Title: PC 18:1_18:2

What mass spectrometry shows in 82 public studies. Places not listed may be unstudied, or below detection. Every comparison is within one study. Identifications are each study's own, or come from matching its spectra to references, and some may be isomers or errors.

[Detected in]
blood plasma (Homo sapiens); 9 studies
liver (Mus musculus); 8 studies
heart (Mus musculus); 4 studies
blood plasma (Mus musculus); 4 studies
blood serum (Homo sapiens); 3 studies
MIA PaCa-2 cells (Homo sapiens); 3 studies
brain (Mus musculus); 3 studies
feces (Mus musculus); 3 studies
hippocampus (Mus musculus); 3 studies
A549 cells (Homo sapiens); 2 studies
left ventricle (Homo sapiens); 2 studies
MDA-MB-231 cells (Homo sapiens); 2 studies
PANC-1 cells (Homo sapiens); 2 studies
Hep3B cells (Homo sapiens); 2 studies
ear skin (Mus musculus); 2 studies
skeletal muscle (Mus musculus); 2 studies
white adipose tissue (Mus musculus); 2 studies
bone marrow-derived macrophages (Mus musculus); 2 studies
basal ganglia (Mus musculus); 2 studies
cerebellum (Mus musculus); 2 studies
cerebral cortex (Mus musculus); 2 studies
hypothalamus (Mus musculus); 2 studies
medulla (Mus musculus); 2 studies
midbrain (Mus musculus); 2 studies
olfactory bulb (Mus musculus); 2 studies
pons (Mus musculus); 2 studies
thalamus (Mus musculus); 2 studies
right ventricle (Ovis aries); 2 studies
blood plasma (Rattus norvegicus); 2 studies
bulb (Allium sativum); 1 study
aerial parts (Arabidopsis thaliana); 1 study
shoot (Arabidopsis thaliana); 1 study
1771 cells (Canis lupus familiaris); 1 study
17CM98 cells (Canis lupus familiaris); 1 study
Abram cells (Canis lupus familiaris); 1 study
Angus cells (Canis lupus familiaris); 1 study
Bliley cells (Canis lupus familiaris); 1 study
C2 cells (Canis lupus familiaris); 1 study
CML10C2 cells (Canis lupus familiaris); 1 study
CML6M cells (Canis lupus familiaris); 1 study
CMT12 cells (Canis lupus familiaris); 1 study
CMT27 cells (Canis lupus familiaris); 1 study
CTAC cells (Canis lupus familiaris); 1 study
Cindy-HSA cells (Canis lupus familiaris); 1 study
D17 cells (Canis lupus familiaris); 1 study
DH82 cells (Canis lupus familiaris); 1 study
Den-HSA cells (Canis lupus familiaris); 1 study
Gracie cells (Canis lupus familiaris); 1 study
HMPOS cells (Canis lupus familiaris); 1 study
Jones cells (Canis lupus familiaris); 1 study
Kinsey cells (Canis lupus familiaris); 1 study
McKinley cells (Canis lupus familiaris); 1 study
Moresco cells (Canis lupus familiaris); 1 study
Nike cells (Canis lupus familiaris); 1 study
OS24 cells (Canis lupus familiaris); 1 study
OSA8 cells (Canis lupus familiaris); 1 study
PARKS cells (Canis lupus familiaris); 1 study
SB cells (Canis lupus familiaris); 1 study
STSA-1 cells (Canis lupus familiaris); 1 study
Tyler1 cells (Canis lupus familiaris); 1 study
Tyler2 cells (Canis lupus familiaris); 1 study
Yamane cells (Canis lupus familiaris); 1 study
skeletal muscle (Danio rerio); 1 study
fruit (Fragaria x ananassa); 1 study
whole body (Haemonchus contortus); 1 study
HEK293 cells (Homo sapiens); 1 study
dried blood spots (Homo sapiens); 1 study
tongue (Homo sapiens); 1 study
dedifferentiated liposarcoma cells (Homo sapiens); 1 study
subcutaneous adipose tissue (Homo sapiens); 1 study
visceral adipose tissue (Homo sapiens); 1 study
bone (Homo sapiens); 1 study
A375 cells (Homo sapiens); 1 study
A549 cells (Homo sapiens with Rickettsia parkeri); 1 study
feces (Homo sapiens); 1 study
umbilical cord blood plasma (Homo sapiens); 1 study
HCT116 spheroids (Homo sapiens); 1 study
HT-29 spheroids (Homo sapiens); 1 study
aortic valve (Homo sapiens); 1 study
U2OS cells (Homo sapiens); 1 study
MCF-7 cells (Homo sapiens); 1 study
T-47D cells (Homo sapiens); 1 study
RCC4 cells (Homo sapiens); 1 study
HT-1080 cells (Homo sapiens); 1 study
leaf (Lactuca sativa); 1 study
fruit (Malus domestica); 1 study
C2C12 cells (Mus musculus); 1 study
adrenal gland (Mus musculus); 1 study
brown adipose tissue (Mus musculus); 1 study
eye (Mus musculus); 1 study
kidney (Mus musculus); 1 study
small intestine (Mus musculus); 1 study
testis (Mus musculus); 1 study
cecal contents (Mus musculus); 1 study
cecal contents (Mus musculus with Clostridioides difficile); 1 study
blood serum (Mus musculus); 1 study
skin (Mus musculus); 1 study
embryonic fibroblasts (Mus musculus); 1 study
isocortex (Mus musculus); 1 study
lung (Mus musculus); 1 study
lung (Mus musculus with Mycobacterium tuberculosis); 1 study
inguinal adipose tissue (Mus musculus); 1 study
perigonadal adipose tissue (Mus musculus); 1 study
KPC cells (Mus musculus); 1 study
NIH-3T3 cells (Mus musculus); 1 study
bone marrow myeloid cells (Mus musculus); 1 study
heart ventricle (Mus musculus); 1 study
liver tumor (Mus musculus); 1 study
cultured cells (Mycoplasma mycoides); 1 study
spleen (Myotis lucifugus); 1 study
spleen (Myotis lucifugus with Pseudogymnoascus destructans); 1 study
white adipose tissue (Myotis lucifugus); 1 study
leaf (Ocimum basilicum); 1 study
aerial parts (Oryza sativa); 1 study
blood serum (Rattus norvegicus); 1 study
gastrocnemius muscle (Rattus norvegicus); 1 study
heart (Rattus norvegicus); 1 study
kidney (Rattus norvegicus); 1 study
lung (Rattus norvegicus); 1 study
brown adipose tissue (Rattus norvegicus); 1 study
white adipose tissue (Rattus norvegicus); 1 study
aerial parts (Solanum melongena); 1 study

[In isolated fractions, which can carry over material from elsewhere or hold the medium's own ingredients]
endothelial cells, extracellular vesicles (Mus musculus); 1 study
heart, mitochondria (Mus musculus); 1 study
NIH-3T3 cells, nucleus (Mus musculus); 1 study
NIH-3T3 cells, membranes (Mus musculus); 1 study
skeletal muscle, mitochondria (Mus musculus); 1 study
blood plasma, lipoprotein fractions (Mus musculus); 1 study
kidney cortex, mitochondria (Rattus norvegicus); 1 study

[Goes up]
dnPI3K transgene (homozygous) vs non-transgenic, females [atria of approximately 20-week-old female FVB/N mice]: 1.5× (n=10)
acetylated LDL preload vs untreated [bone marrow-derived macrophages from male C57BL/6J mice]: 7.3× (n=4)
TLR2 ligand (48 h) vs untreated [bone marrow-derived macrophages from male C57BL/6J mice]: 1.6× (n=4)
TLR3 ligand (48 h) vs untreated [bone marrow-derived macrophages from male C57BL/6J mice]: 1.8× (n=4)
TLR4 ligand (48 h) vs untreated [bone marrow-derived macrophages from male C57BL/6J mice]: 1.9× (n=4); this study has 3 more such comparisons
TLR3 ligand (48 h) vs untreated, wild type [bone marrow-derived macrophages from C57BL/6J mice]: 1.5× (n=3)
TLR3 ligand (48 h) vs untreated, TRIF knockout [bone marrow-derived macrophages from C57BL/6J mice]: 1.6× (n=4)
TLR3 ligand (48 h) vs untreated [bone marrow-derived macrophages from C57BL/6J mice]: 1.5× (n=4)
interferon-gamma vs untreated [bone marrow-derived macrophages from C57BL/6J mice, wild-type]: 1.5× (n=4)
interferon-gamma vs untreated, in IFNAR knockout cells [bone marrow-derived macrophages from C57BL/6J mice, IFNAR knockout]: 1.5× (n=4)
LPS plus IFNγ vs untreated [bone marrow-derived macrophages from mice]: 2.4× (n=4)
Fads2 knockout vs wild type [brain of 8-10 week old male C57BL/6J mice]: 2.1× (n=3)
Fads2 knockout vs wild type [eye of 8-10 week old male C57BL/6J mice]: 2× (n=3)
cerulenin (IC50, 48 h) vs control [human HCT 116 colorectal cancer spheroids]: 1.6× (n=5)
transverse aortic constriction vs sham, in Pla2g6 wild-type mice [hearts of adult male C57BL/6J mice]: 1.6× (n=4)
Fads2 knockout vs wild type [kidney of 8-10 week old male C57BL/6J mice]: 1.8× (n=3)
Fads2 knockout vs wild type [liver of 8-10 week old male C57BL/6J mice]: 1.9× (n=3)
newborn (day of birth) vs near-term fetus (gestational day 142) [right ventricle heart tissue of near-term fetal and newborn sheep]: 1.7× (n=7)
Fads2 knockout vs wild type [skeletal muscle of 8-10 week old male C57BL/6J mice]: 1.8× (n=3)
Fads2 knockout vs wild type [testis of 8-10 week old male C57BL/6J mice]: 6.6× (n=3)

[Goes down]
high-fat diet vs low-fat control diet, before meal [blood plasma of rats fed a high-fat diet vs blood plasma of rats fed a low-fat control diet]: 1.6× (n=10)
alkylglycerol diet vs standard chow, in dilated cardiomyopathy [blood plasma of 26-week-old female mice]: 2× (n=7)
alkylglycerol diet vs standard chow, in non-transgenic mice [blood plasma of 26-week-old female mice]: 2.3× (n=11)
alkylglycerol diet vs standard chow, in dilated cardiomyopathy [blood plasma of 26-week-old male mice]: 2.1× (n=8)
TLR4 ligand plus interferon-gamma vs untreated, in IFNAR knockout cells [bone marrow-derived macrophages from C57BL/6J mice, IFNAR knockout]: 2.2× (n=4)
grain-based chow vs low-fiber purified diet, both with anti-PD-1 [feces of female C57BL/6J mice bearing subcutaneous tumors]: 7.6× (n=6)
high-cellulose purified diet with 8% inulin vs low-fiber purified diet, both with anti-PD-1 [feces of female C57BL/6J mice bearing subcutaneous tumors]: 2.5× (n=6)
Scd1-defective (Scd1 ab-2J) vs wild type [liver of 6-week-old male C57BL/6J mice]: 3× (n=5)
Scd1-defective (Scd1 ab-2J) vs wild type [white abdominal fat of 6-week-old male C57BL/6J mice]: 2.4× (n=5)